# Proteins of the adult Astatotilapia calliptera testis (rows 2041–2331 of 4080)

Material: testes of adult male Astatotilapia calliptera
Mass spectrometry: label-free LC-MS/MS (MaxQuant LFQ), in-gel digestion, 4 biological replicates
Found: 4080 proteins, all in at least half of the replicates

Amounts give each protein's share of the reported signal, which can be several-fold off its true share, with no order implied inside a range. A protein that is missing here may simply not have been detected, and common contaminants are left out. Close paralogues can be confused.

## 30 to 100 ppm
id	name
abcb6a	ATP-binding cassette sub-fami
acbd3	acyl-CoA binding domain containi
acox1	acyl-CoA oxidase 1
ACTN4	alpha-actinin-4-like
actr3	actin-related protein 3
adam10a	ADAM metallopeptidase domain
add3b	gamma-adducin-like
adka	adenosine kinase a
adnpb	dolichyl-phosphate mannosyltr
adpgk	ADP dependent glucokinase
adss2	adenylosuccinate synthetase is
ak7b	adenylate kinase 7
ampd2a	AMP deaminase 2-like
ankmy2a	ankyrin repeat and MYND doma
ankrd40	ankyrin repeat domain 40
anp32e	acidic (leucine-rich) nuclea
anxa2a	annexin A2-A-like
aprt	adenine phosphoribosyltransfera
arfgap3	ADP ribosylation factor GTPa
arfgef1	ADP ribosylation factor guani
arih2	ariadne RBR E3 ubiquitin prote
arl2bp	ADP ribosylation factor like G
arl8a	ADP-ribosylation factor-like pr
armc3	armadillo repeat containing 3
armt1	acidic residue methyltransfera
arsa	arylsulfatase A
asrgl1	asparaginase and isoaspartyl pe
ASS1	argininosuccinate synthase 1
atp6ap1a	ATPase H+ transporting acces
avl9	AVL9 cell migration associated
babam1	BRISC and BRCA1 A complex mem
bin2b	bridging integrator 2-like
bpifcl	lipopolysaccharide-binding p
bri3bp	BRI3 binding protein
brox	BRO1 domain and CAAX motif cont
BZW1	basic leucine zipper and W2 dom
C20orf27	chromosome 3 C20orf27 homolo
C4orf33	chromosome 6 C4orf33 homolog
C5orf51	chromosome 12 C5orf51 homol
camk1b	calcium/calmodulin-dependent
capgb	macrophage-capping protein-like
capn1a	calpain-1 catalytic subunit-lik
capza1b	F-actin-capping protein subu
cars2	cysteinyl-tRNA synthetase 2,
casc3	CASC3 exon junction complex subu
cavin2b	caveolae-associated protein
cbwd	COBW domain-containing protein
CDH2	cadherin 2
cdipt	CDP-diacylglycerol--inositol 3-p
cdk1	cyclin-dependent kinase 1
cgna	cingulin
chchd6b	MICOS complex subunit mic25a-
CHMP6	charged multivesicular body prote
clptm1	CLPTM1 regulator of GABA typ
cnn3a	calponin 3
cnpy2	canopy FGF signaling regulator
cpb1	carboxypeptidase B1
cpne3	copine 3
crlf3	cytokine receptor like factor 3
crym	crystallin mu
CTSS	cathepsin S
cxadr	CXADR Ig-like cell adhesion mol
cyp20a1	cytochrome P450 20A1
dctn5	dynactin subunit 5
dhodh	dihydroorotate dehydrogenase (
dhrs7	dehydrogenase/reductase SDR fa
diabloa	diablo homolog, mitochondri
dmac2l	distal membrane arm assembly
dmgdh	dimethylglycine dehydrogenase
dnajb11	DnaJ heat shock protein fam
DNAJC13	DnaJ heat shock protein fami
dnajc5ab	DnaJ (Hsp40) homolog, subfamily
dock7	dedicator of cytokinesis 7
drg1	developmentally regulated GTP b
drg2	developmentally regulated GTP b
DYNC2H1	dynein cytoplasmic 2 heavy
eif2b1	eukaryotic translation initia
eif2s2	eukaryotic translation initi
eif3jb	eukaryotic translation initia
EIF4E3	eukaryotic translation initia
eif4eb	eukaryotic translation initi
enoph1	enolase-phosphatase E1-lik
ENSACLP00000002015.1	
ENSACLP00000002237.1	
ENSACLP00000002682.1	
ENSACLP00000003941.1	vacuolar protein sorting-associated protein 26B-li
ENSACLP00000004070.1	
ENSACLP00000004333.1	prolyl-tRNA synthetase associated domain-contain
ENSACLP00000004505.1	
ENSACLP00000004663.1	ciliary neurotrophic factor-like
ENSACLP00000006869.1	
ENSACLP00000007553.1	SWI/SNF related, matrix associated, actin depen
ENSACLP00000008779.1	N-myc and STAT interactor
ENSACLP00000010167.1	peptidyl-prolyl cis-trans isomerase FKBP1A-like
ENSACLP00000010207.1	
ENSACLP00000011544.1	
ENSACLP00000013281.1	
ENSACLP00000015113.1	
ENSACLP00000015628.1	RNA-binding protein 4B-like
ENSACLP00000016950.1	ATPase family AAA domain-containing protein 2-like
ENSACLP00000017337.1	FUN14 domain-containing protein 1-like
ENSACLP00000018729.1	alpha-2-macroglobulin-like
ENSACLP00000020035.1	la-related protein 4B-like
ENSACLP00000020263.1	
ENSACLP00000027196.1	tropomyosin beta chain
ENSACLP00000027514.1	ADP/ATP translocase 3
ENSACLP00000027689.1	
ENSACLP00000028502.1	
ENSACLP00000029381.1	
ENSACLP00000029869.1	uncharacterized protein At2g34460, chloroplasti
ENSACLP00000031986.1	RNA binding motif protein 44
ENSACLP00000032279.1	reticulon-4-interacting protein 1 homolog, mito
ENSACLP00000033564.1	phosphofurin acidic cluster sorting protein 2-lik
ENSACLP00000033739.1	
ENSACLP00000035695.1	glycine cleavage system H protein, mitochondrial
ENSACLP00000036408.1	
ENSACLP00000036423.1	ring finger protein 214
ENSACLP00000041559.1	
epdr1	mammalian ependymin-related pro
ephx2	epoxide hydrolase 2
esyt2a	extended synaptotagmin-2-A-like
etnk2	ethanolamine kinase 2
exosc7	exosome component 7
fam136a	family with sequence similar
fam3c	FAM3 metabolism regulating si
fanci	FA complementation group I
fbxo36b	F-box only protein 36-like
fech	ferrochelatase
fen1	flap structure-specific endonuc
fkbp10a	FKBP prolyl isomerase 10
fkbp10b	peptidyl-prolyl cis-trans is
fkbp8	FKBP prolyl isomerase 8
gabpa	GA binding protein transcript
galns	galactosamine (N-acetyl)-6-sul
gatd1	glutamine amidotransferase like
gga1	ADP-ribosylation factor-binding pr
gldc	glycine decarboxylase
gmppaa	GDP-mannose pyrophosphorylas
gnb4b	G protein subunit beta 4
gpn1	GPN-loop GTPase 1
grb2a	growth factor receptor bound p
hadhaa	hydroxyacyl-CoA dehydrogenas
hnrnpd	heterogeneous nuclear ribonuc
hspa4l	heat shock protein family A (
hyal1	hyaluronidase-1-like
ift172	intraflagellar transport 172
ift27	intraflagellar transport 27
igf2bp2a	insulin like growth factor
itgb2	integrin beta-2-like
itgb3a	integrin beta 3a
itih2	inter-alpha-trypsin inhibitor
kpna4	karyopherin subunit alpha 4
lamp1b	lysosome-associated membrane
lamtor1	late endosomal/lysosomal ada
lamtor3	late endosomal/lysosomal ada
lamtor5	late endosomal/lysosomal ad
lcmt1	leucine carboxyl methyltransfer
lhpp	phospholysine phosphohistidine
lmod1b	leiomodin-1-like
lrrc45	leucine rich repeat containin
lsm12b	LSM12 homolog
lxn	latexin
m6pr	mannose-6-phosphate receptor, c
mad2l1	MAD2 mitotic arrest deficient-lik
man2b1	mannosidase, alpha, class 2B,
map2k2a	dual specificity mitogen-act
mapre2	microtubule associated prote
mapre3b	microtubule-associated prote
mcfd2	multiple coagulation factor defi
mcu	mitochondrial calcium uniporter
mdh1b	malate dehydrogenase 1B
metap2b	methionine aminopeptidase 2-
mif4gda	MIF4G domain containing
mmab	metabolism of cobalamin associa
mogs	mannosyl-oligosaccharide glucos
mtx1a	metaxin-1-like
myo1cb	myosin Ic, paralog b
nadk2	NAD kinase 2, mitochondrial
narfl	cytosolic iron-sulfur assembly
NCSTN	nicastrin
ndufa12	NADH:ubiquinone oxidoreduct
ndufs7	NADH:ubiquinone oxidoreducta
ndufs8a	NADH dehydrogenase
nectin1b	nectin cell adhesion molecul
nmt1a	N-myristoyltransferase 1
npm3	nucleophosmin/nucleoplasmin 3
nrbp1	nuclear receptor-binding prote
nt5dc3	5-nucleotidase domain-contai
nubp1	nucleotide binding protein 1
nucb2a	nucleobindin-2-like
nudcd3	NudC domain containing 3
nup35	nucleoporin 35
nup37	nucleoporin 37
org	oogenesis-related gene
OSCP1	organic solute carrier partner
ostf1	osteoclast stimulating factor
oxsr1b	serine/threonine-protein kinas
parp1	poly (ADP-ribose) polymerase 1
pcmtl	protein-L-isoaspartate(D-aspar
pdcd6	programmed cell death 6
pdha1b	pyruvate dehydrogenase E1 alph
pfdn5	prefoldin subunit 5
pfkla	ATP-dependent 6-phosphofructo
pfkma	ATP-dependent 6-phosphofructok
pip4k2ca	phosphatidylinositol-5-phosph
pitpnaa	phosphatidylinositol transf
PLCZ1	phospholipase C zeta 1
pleca	plectin a
pmpcb	peptidase, mitochondrial processi
polr2b	RNA polymerase II subunit B
POLR2E	RNA polymerase II subunit E
ppme1	protein phosphatase methylest
ppp2r2d	protein phosphatase 2 regul
ppp4r2b	protein phosphatase 4 regulat
prcp	prolylcarboxypeptidase
preb	prolactin regulatory element bin
proza	venom prothrombin activator po
prrc1	proline rich coiled-coil 1
prune	prune exopolyphosphatase 1
psmg3	proteasome assembly chaperone 3
ptprk	protein tyrosine phosphatase
rab11a	ras-related protein Rab-11A
rab11al	ras-related protein Rab-11A-
rab18b	ras-related protein Rab-18-B
rab21	RAB21, member RAS oncogene fa
rab34a	RAB34, member RAS oncogene f
rab5aa	ras-related protein Rab-5A
rab5b	RAB5B, member RAS oncogene fam
rad50	RAD50 double strand break repa
rb1cc1	RB1 inducible coiled-coil 1
rbm14a	RNA binding motif protein 14a
rcc1	regulator of chromosome condensat
rcn3	reticulocalbin 3
ribc2	RIB43A domain with coiled-coil
rmdn1	regulator of microtubule dynamics
rnaseh2b	ribonuclease H2 subunit B
rras2	RAS related 2
sarm1	sterile alpha and TIR motif co
scamp2	secretory carrier-associated
sco1	protein SCO1 homolog, mitochondria
scp2a	sterol carrier protein 2
sdhdb	succinate dehydrogenase comple
sec23ip	SEC23 interacting protein
sec24c	SEC24 homolog C, COPII coat com
sec24d	SEC24 homolog D, COPII coat c
selenoj	selenoprotein J
sephs2	selenophosphate synthetase 2
sept9a	septin-9-like
serpina10a	protein Z-dependent prote
serping1	plasma protease C1 inhibitor
serpinh1a	serpin H1-like
setd3	SET domain containing 3, acti
si:ch1073-358c10.1	peptide methionin
si:ch211-11k18.4	uncharacterized LOC1
si:ch211-122f10.4	lysosomal protecti
si:ch211-152c8.4	LYR motif containin
si:ch73-22o12.1	nectin-2-like
si:dkey-33c12.12	serine protease HTR
SLC44A1	choline transporter-like prot
SMAP1	stromal membrane-associated prote
spata18	spermatogenesis associated 18
spc25	SPC25 component of NDC80 kinet
sptlc1	serine palmitoyltransferase long
srpra	SRP receptor subunit alpha
stam2	signal transducing adaptor mole
stoml3b	erythrocyte band 7 integral
sumo3b	small ubiquitin-related modif
supt5h	SPT5 homolog, DSIF elongation
syncrip	synaptotagmin binding, cyto
tardbp	TAR DNA-binding protein 43-li
tmed4	transmembrane emp24 domain-con
TMEM106B	transmembrane protein 106B
tmem53	transmembrane protein 53
tmsb4x	thymosin beta 4 X-linked
tomm22	translocase of outer mitochon
tomm34	translocase of outer mitochon
trnt1	tRNA nucleotidyl transferase 1
tsfm	Ts translation elongation factor
ubap2b	ubiquitin-associated protein
ube2g1a	ubiquitin conjugating enzyme E
UBL5	ubiquitin like 5
ubr7	putative E3 ubiquitin-protein l
ufm1	ubiquitin fold modifier 1
uqcc1	ubiquinol-cytochrome-c reductase c
vaspb	vasodilator stimulated phospho
vps45	vacuolar protein sorting 45 ho
vps4a	vacuolar protein sorting 4 homolo
wdr5	WD repeat domain 5
wipi2	WD repeat domain, phosphoinosi
zc2hc1a	zinc finger C2HC-type contain
zfpl1	zinc finger protein-like 1